PE 18:0_22:4;O

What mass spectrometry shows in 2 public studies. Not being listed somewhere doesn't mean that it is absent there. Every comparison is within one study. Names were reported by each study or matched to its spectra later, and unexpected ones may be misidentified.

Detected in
- MDA-MB-231 cells (Homo sapiens): 1 study

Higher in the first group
- 1 µM RSL3 (4 h) vs DMSO [human MDA-MB-231 breast cancer cells]: 1.6× (n=3)

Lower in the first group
- 1 µM RSL3 vs DMSO, 24 h [human MDA-MB-231 breast cancer cells]: 2.9× (n=3)
- 10 µM RSL3 vs DMSO, 6 h [human MDA-MB-231 breast cancer cells]: 2.2× (n=3)
- Zeb1 knockdown vs control shRNA, DMSO, 2 h [human MDA-MB-231 breast cancer cells]: 2.1× (n=3)
- Zeb1 knockdown vs control shRNA, 1 µM RSL3, 2 h [human MDA-MB-231 breast cancer cells]: 2.5× (n=3)